== Protein content of maize Tuxpeño VS-535 callus induced from immature embryos [1-284 of 1424] ==

Callus was induced for one month in culture from immature zygotic embryos of the tropical maize cultivar Tuxpeño VS-535. Such callus is the intermediate stage from which somatic embryos can be regenerated. Proteins were extracted with phenol and analysed by label-free shotgun mass spectrometry.

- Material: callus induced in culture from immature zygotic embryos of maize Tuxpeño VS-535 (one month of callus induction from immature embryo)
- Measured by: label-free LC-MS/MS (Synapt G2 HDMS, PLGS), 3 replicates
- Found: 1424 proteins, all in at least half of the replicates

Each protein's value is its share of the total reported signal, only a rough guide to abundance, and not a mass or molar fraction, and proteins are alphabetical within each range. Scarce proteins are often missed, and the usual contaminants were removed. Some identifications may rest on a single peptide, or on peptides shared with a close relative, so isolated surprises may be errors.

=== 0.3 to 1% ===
- Alcohol dehydrogenase (ADH1)
- Fructose-bisphosphate aldolase (ALF_0)
- Fructose-bisphosphate aldolase (ALF_1)
- Glyceraldehyde-3-phosphate dehydrogenase (B4G0L9)
- Glyceraldehyde-3-phosphate dehydrogenase (B6SJZ8)
- Pathogenesis-related protein 1 (B6SXF5)
- Glyceraldehyde-3-phosphate dehydrogenase (B6T7A4)
- Glyceraldehyde-3-phosphate dehydrogenase (B6TG76)
- Pathogenesis-related protein 1 (B6TR52)
- Lipoxygenase (B6U297)
- Peroxidase (B7ZXQ8)
- phosphopyruvate hydratase (B8A0W7)
- Gp_dh_N domain-containing protein (C0PC38)
- Enolase 1 (ENO1)
- Enolase 1 (ENO1_5)
- Pathogenesis-related protein 1 (G0YVY8)
- Glyceraldehyde 3-phosphate dehydrogenase (GAPC)
- Glyceraldehyde-3-phosphate dehydrogenase 1, cytosolic (GAPC1)
- Glyceraldehyde-3-phosphate dehydrogenase (GAPC1_1)
- Glyceraldehyde-3-phosphate dehydrogenase 1_ cytosolic (GAPC1_2)
- Glyceraldehyde-3-phosphate dehydrogenase 2, cytosolic (GAPC2)
- Glyceraldehyde-3-phosphate dehydrogenase (GAPC2_0)
- Glyceraldehyde-3-phosphate dehydrogenase 3, cytosolic (GAPC3)
- Glyceraldehyde-3-phosphate dehydrogenase (GAPC3_0)
- Glyceraldehyde-3-phosphate dehydrogenase (GAPC3_1)
- Cytosolic glyceroldehyde-3-phosphate dehydrogenase GAPC4 (gpc4)
- Pathogenesis-related protein 10 (LOC100192117)
- Peroxidase (LOC100194034)
- Fructose-bisphosphate aldolase (LOC100272913)
- Fructose-bisphosphate aldolase (LOC542261)
- Glyceraldehyde-3-phosphate dehydrogenase (LOC542718)
- Lipoxygenase (LOX)
- Lipoxygenase (LOX1.1_0)
- Lipoxygenase (lox3)
- Putative linoleate 9S-lipoxygenase 3 (Os03g0700400)
- Fructose-bisphosphate aldolase, cytoplasmic isozyme (P08440)
- Peroxidase (PER12_0)
- Pathogenesis-related protein 1 (PR1_9)
- Lipoxygenase (Q9AXG8)
- Peroxidase (Sb03g046810_2)
- Peroxidase (ZEAMMB73_Zm00001d002899)
- Glyceraldehyde-3-phosphate dehydrogenase4 (ZEAMMB73_Zm00001d017121)
- Lipoxygenase (ZEAMMB73_Zm00001d033623)
- Lipoxygenase (ZEAMMB73_Zm00001d042541)
- Enolase 1 (ZEAMMB73_Zm00001d045431)
- Glyceraldehyde-3-phosphate dehydrogenase (ZEAMMB73_Zm00001d049641)

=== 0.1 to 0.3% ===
- Uncharacterized protein (A0A1X8C9D1)
- Uncharacterized protein (A0A1X8LQR7)
- Uncharacterized protein (A0A1X8LQR9)
- Uncharacterized protein (A0A1X8LR70)
- Uncharacterized protein (A0A1X8LRQ5)
- Actin-97 (AC97_3)
- Alcohol dehydrogenase 1 (adh1A)
- Adenosine kinase 2 (ADK2_2)
- Peroxidase (ap1)
- L-ascorbate peroxidase 1_ cytosolic (APX1_0)
- L-ascorbate peroxidase 1_ cytosolic (APX1_2)
- L-ascorbate peroxidase 1_ cytosolic (APX1_5)
- L-ascorbate peroxidase 1_ cytosolic (APX1_6)
- L-ascorbate peroxidase 1_ cytosolic (APX1_7)
- L-ascorbate peroxidase 1_ cytosolic (APX1_8)
- ATP synthase subunit beta, mitochondrial (ATPB)
- ATP synthase subunit beta (ATPB_2)
- ATP synthase subunit beta (ATPB_4)
- Peptidase A1 domain-containing protein (B4FRC6)
- Elongation factor 1-alpha (B4FRE1)
- fructose-bisphosphate aldolase (B4FRM3)
- PEROXIDASE_4 domain-containing protein (B4FS18)
- Elongation factor 1-alpha (B4FY16)
- Hydroxyproline-rich glycoprotein family protein (B4G0K5)
- Fructose-bisphosphate aldolase (B6SI53)
- Triosephosphate isomerase_ cytosolic (B6SIG5)
- Hydroxyproline-rich glycoprotein family protein (B6SS31)
- ATP synthase subunit beta (B6SVV9)
- Enolase (B6T3P9)
- Elongation factor 1-alpha (B6T433)
- Elongation factor 1-alpha (B6TBL5)
- Endochitinase A (B6TEL0)
- Germin-like protein (B6TVW2)
- S-adenosylmethionine synthase (B6TYL3)
- Heat shock cognate 70 kDa protein 2 (B6U1E4)
- Xylanase inhibitor protein 1 (B6U2X8)
- APx1-Cytosolic Ascorbate Peroxidase (B6UB73)
- S-adenosylmethionine synthase (B6UB80)
- Lipoxygenase (B7ZZX9)
- Glyceraldehyde-3-phosphate dehydrogenase (B8A293)
- Lipoxygenase domain-containing protein (B8A363)
- Basic 7S globulin (BG_0)
- DIMBOA UDP-glucosyltransferase BX9 (BX9)
- DIMBOA UDP-glucosyltransferase BX9 (BX9_3)
- Triosephosphate isomerase, cytosolic (C0PE24)
- Chitinase (chiA)
- Endochitinase A (CHIA_0)
- Chitinase (chiB)
- Endochitinase B (CHIB_1)
- Caffeic acid 3-O-methyltransferase (COMT)
- Elongation factor 1-alpha (EF1-A)
- Elongation factor 1-alpha (EF1A)
- Elongation factor 1-alpha (EF1A_2)
- Enolase 1 (ENO1_4)
- Enolase 2 (ENO2)
- Globulin-1 S allele (GLB1)
- Vicilin-like embryo storage protein (Glb1-L)
- Globulin-1 S allele (GLB1_0)
- Heat shock 70 kDa protein (HSP70)
- Lipoxygenase (lipoxygenase)
- Elongation factor 1-alpha (LOC100037748)
- Actin-7 (LOC100191561)
- UTP--glucose-1-phosphate uridylyltransferase (LOC100191846)
- Glyceraldehyde-3-phosphate dehydrogenase (LOC100191900)
- Heat shock 70 kDa protein 5 (LOC100272911)
- Germin-like protein (LOC100273345)
- Actin-7 (LOC100273404)
- Glyco_hydro_18 domain-containing protein (LOC100274481)
- Phosphoglycerate kinase (LOC100274579)
- Actin-2 (LOC100280540)
- Heat shock cognate 70 kDa protein 2 (LOC100281806)
- Glyceraldehyde-3-phosphate dehydrogenase (LOC100282981)
- Actin-7 (LOC100283878)
- Elongation factor 1-alpha (LOC100284707)
- Elongation factor 2 (LOC100285098)
- Elongation factor 1-alpha (LOC100286309)
- Actin-7 (LOC100304239)
- Actin-7 (LOC100381643)
- Heat shock 70 kDa protein (LOC100501536)
- Peroxidase (LOC103635381)
- Peroxidase (LOC103635393)
- Elongation factor 1-alpha (LOC103635498)
- Putative mediator of RNA polymerase II transcription subunit 37c (LOC103635762)
- APx1-Cytosolic Ascorbate Peroxidase (LOC103639279)
- Heat shock protein 70 (LOC103639924)
- Elongation factor 2 (LOC103644298)
- Heat shock 70 kDa protein 3 (LOC103650526)
- Putative mediator of RNA polymerase II transcription subunit 37c (LOC103651028)
- 5-methyltetrahydropteroyltriglutamate--homocysteine methyltransferase 1 (LOC541942)
- Sucrose synthase (LOC542247)
- Alcohol dehydrogenase 1 (LOC542363)
- Cysteine synthase (LOC542438)
- Elongation factor 2 (LOS1_3)
- Lipoxygenase (lox1)
- Actin (Maz81)
- Actin (Maz87)
- Malate dehydrogenase (MDHC_0)
- Germin-like protein (Os08g0231400_0)
- Triosephosphate isomerase, cytosolic (P12863)
- Cysteine synthase (P80608)
- Peroxidase (PER2_20)
- Phosphoglycerate kinase (Pgk-2)
- Phosphoglucomutase_ cytoplasmic 2 (PGMC2_0)
- APx1-Cytosolic Ascorbate Peroxidase (POD1)
- Malate dehydrogenase, cytoplasmic (Q08062)
- Methionine synthase (Q8W529)
- Elongation factor 1-alpha (Q9M7E0)
- Elongation factor 1-alpha (Q9M7E1)
- Elongation factor 1 alpha (Q9M7E4)
- Elongation factor 1-alpha (Q9M7E5)
- Elongation factor 1-alpha (Q9M7E6)
- Adenosine kinase (Q9XGC6)
- Ricin B-like lectin R40C1 (R40C1_1)
- Ricin B-like lectin R40G2 (R40G2_0)
- Elongation factor 1-alpha (REFA1_2)
- Elongation factor 1-alpha (REFA1_3)
- Xylanase inhibitor protein 1 (RIXI_1)
- S-adenosylmethionine synthase (SAM1_0)
- S-adenosylmethionine synthase (SAM1_1)
- Sucrose synthase 2 (SUS1)
- Sucrose synthase (SUS1_0)
- Triosephosphate isomerase_ cytosolic (TPIS_0)
- Probable UDP-arabinopyranose mutase 1 (UPTG)
- Alpha-1_4-glucan-protein synthase (UPTG_0)
- Xylanase inhibitor protein 1 (XIPI)
- Actin-7 (ZEAMMB73_Zm00001d004855)
- L-ascorbate peroxidase 2 cytosolic (ZEAMMB73_Zm00001d006056)
- Elongation factor 1-alpha (ZEAMMB73_Zm00001d006596)
- L-ascorbate peroxidase 2 cytosolic (ZEAMMB73_Zm00001d008414)
- ATP synthase subunit beta (ZEAMMB73_Zm00001d009488)
- Elongation factor 1-alpha (ZEAMMB73_Zm00001d009870)
- Putative mediator of RNA polymerase II transcription subunit 37c (ZEAMMB73_Zm00001d010529)
- S-adenosylmethionine synthase (ZEAMMB73_Zm00001d010920)
- Actin-7 (ZEAMMB73_Zm00001d011086)
- Actin-7 (ZEAMMB73_Zm00001d011087)
- Heat shock 70 kDa protein (ZEAMMB73_Zm00001d012420)
- Putative translation elongation factor family protein (ZEAMMB73_Zm00001d012770)
- Glyceraldehyde-3-phosphate dehydrogenase (ZEAMMB73_Zm00001d015383)
- Adenosine kinase 2 (ZEAMMB73_Zm00001d017271)
- Acidic endochitinase (ZEAMMB73_Zm00001d018966)
- L-ascorbate peroxidase 2 cytosolic (ZEAMMB73_Zm00001d020786)
- UTP--glucose-1-phosphate uridylyltransferase (ZEAMMB73_Zm00001d021421)
- L-ascorbate peroxidase 2 cytosolic (ZEAMMB73_Zm00001d022383)
- Hydroxyproline-rich glycoprotein family protein (ZEAMMB73_Zm00001d022421)
- Heat shock cognate 70 kDa protein 2 (ZEAMMB73_Zm00001d028630)
- Ascorbate peroxidase homolog3 (ZEAMMB73_Zm00001d028709)
- Hydroxyproline-rich glycoprotein family protein (ZEAMMB73_Zm00001d028998)
- Enolase2 (ZEAMMB73_Zm00001d030373)
- L-ascorbate peroxidase 2 cytosolic (ZEAMMB73_Zm00001d030685)
- Heat shock protein 70 (ZEAMMB73_Zm00001d030725)
- 5-methyltetrahydropteroyltriglutamate--homocysteine methyltransferase 1 (ZEAMMB73_Zm00001d031128)
- Cysteine synthase2 (ZEAMMB73_Zm00001d031136)
- Benzoxazinone synthesis9 (ZEAMMB73_Zm00001d031209)
- Golgi associated protein-like protein (ZEAMMB73_Zm00001d033174)
- Globulin-1 S allele (ZEAMMB73_Zm00001d033447)
- Alcohol dehydrogenase 1 (ZEAMMB73_Zm00001d033931)
- Actin-7 (ZEAMMB73_Zm00001d034421)
- Actin-7 (ZEAMMB73_Zm00001d034761)
- Actin-7 (ZEAMMB73_Zm00001d035722)
- Enolase (ZEAMMB73_Zm00001d036086)
- Elongation factor 1-alpha10 (ZEAMMB73_Zm00001d036904)
- Xylanase inhibitor protein 1 (ZEAMMB73_Zm00001d037656)
- Elongation factor 1-alpha (ZEAMMB73_Zm00001d037873)
- Elongation factor 1-alpha (ZEAMMB73_Zm00001d037905)
- Uncharacterized protein (ZEAMMB73_Zm00001d038867)
- ATP synthase subunit beta (ZEAMMB73_Zm00001d038929)
- Triose phosphate isomerase4 (ZEAMMB73_Zm00001d039865)
- Heat shock 70 kDa protein 3 (ZEAMMB73_Zm00001d041550)
- Aldolase1 (ZEAMMB73_Zm00001d042453)
- Putative mediator of RNA polymerase II transcription subunit 37c (ZEAMMB73_Zm00001d042922)
- ATP synthase subunit beta (ZEAMMB73_Zm00001d043834)
- Elongation factor 1-alpha9 (ZEAMMB73_Zm00001d046449)
- Sucrose synthase (ZEAMMB73_Zm00001d047253)
- Ascorbate peroxidase-like protein (ZEAMMB73_Zm00001d047757)
- L-ascorbate peroxidase 2 cytosolic (ZEAMMB73_Zm00001d051769)
- Glyceraldehyde-3-phosphate dehydrogenase (ZEAMMB73_Zm00001d053798)
- L-ascorbate peroxidase 2 cytosolic (ZEAMMB73_Zm00001d054096)
- Elongation factor 2 (Zm00014a_006516)
- Actin-2 (Zm00014a_009975)
- Peroxidase (Zm00014a_010416)
- Phosphoglycerate kinase (Zm00014a_014246)
- Actin-2 (Zm00014a_014370)
- Actin-3 (Zm00014a_019795)
- PEROXIDASE_4 domain-containing protein (Zm00014a_021056)
- Actin-1 (Zm00014a_026726)
- Actin-1 (Zm00014a_027682)
- Actin-7 (Zm00014a_035183)
- 5-methyltetrahydropteroyltriglutamate--homocysteine S-methyltransferase (Zm00014a_037403)
- Cysteine synthase (Zm00014a_037411)
- Elongation factor 1-alpha (Zm00014a_037864)

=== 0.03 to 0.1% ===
- Alcohol dehydrogenase 2 (ADH2)
- Annexin (Ann6)
- phosphoglucomutase (alpha-D-glucose-1,6-bisphosphate-dependent) (B4FAE5)
- Triosephosphate isomerase, cytosolic (B4FHH4)
- Uncharacterized protein (B4FRL9)
- Triosephosphate isomerase_ cytosolic (B6T2R0)
- S-adenosylmethionine synthase (B6T681)
- Quercetin 3-O-methyltransferase 1 (B6TKG5)
- Caffeic acid 3-O-methyltransferase (COMT1)
- Glutamine synthetase (gln1-3)
- Glutamine synthetase root isozyme 3 (GLN4)
- Glutathione S-transferase 1 (GST1)
- Lipase (LIP_6)
- UTP--glucose-1-phosphate uridylyltransferase (LOC100191463)
- S-adenosylmethionine synthase (LOC100194360)
- Aconitate hydratase (LOC100216599)
- Aspartate aminotransferase (LOC100273311)
- Malate dehydrogenase (LOC100273428)
- UDP-arabinopyranose mutase 3 (LOC100274298)
- S-adenosylmethionine synthase (LOC100282324)
- 5-methyltetrahydropteroyltriglutamate--homocysteine methyltransferase (LOC100286153)
- 23-bisphosphoglycerate-independent phosphoglycerate mutase 1 (LOC100381658)
- D-3-phosphoglycerate dehydrogenase (LOC103645840)
- Lipoxygenase (LOX1.1_1)
- Lipoxygenase (LOX2)
- Aconitate hydratase (Os08g0191100_0)
- Germin-like protein (Os08g0231400_1)
- 5-methyltetrahydropteroyltriglutamate--homocysteine methyltransferase 1 (Os12g0623900)
- Phosphoglucomutase, cytoplasmic 1 (P93804)
- D-3-phosphoglycerate dehydrogenase (PGDH1_1)
- Phosphoglucomutase_ cytoplasmic 1 (PGMC1)
- Annexin (Q43864)
- S-adenosylmethionine synthase (SAMS1_0)
- S-adenosylmethionine synthase (SAMS1_1)
- UTP--glucose-1-phosphate uridylyltransferase (ZEAMMB73_Zm00001d006309)
- Triose phosphate isomerase3 (ZEAMMB73_Zm00001d008619)
- S-adenosylmethionine synthase (ZEAMMB73_Zm00001d009146)
- Phosphoglucomutase2 (ZEAMMB73_Zm00001d013428)
- Annexin (ZEAMMB73_Zm00001d018090)
- Germin-like protein (ZEAMMB73_Zm00001d025059)
- Linoleate 9S-lipoxygenase 1 (ZEAMMB73_Zm00001d042540)
- 23-bisphosphoglycerate-independent phosphoglycerate mutase 1 (ZEAMMB73_Zm00001d043086)
- Heat shock 70 kDa protein 5 (ZEAMMB73_Zm00001d047799)
- Alcohol dehydrogenase 2 (ZEAMMB73_Zm00001d049059)
- Aconitate hydratase (ZEAMMB73_Zm00001d049409)
- Malate dehydrogenase (Zm00014a_015931)
- Triosephosphate isomerase_ cytosolic (Zm00014a_017419)
- Alpha-1_4-glucan-protein synthase (Zm00014a_024934)

Besides glycolytic enzymes, the top of the list holds pathogenesis-related proteins PR-1 and PR-10, several lipoxygenases, peroxidases and alcohol dehydrogenase. This profile points to defence and stress responses that are common in plant tissue culture.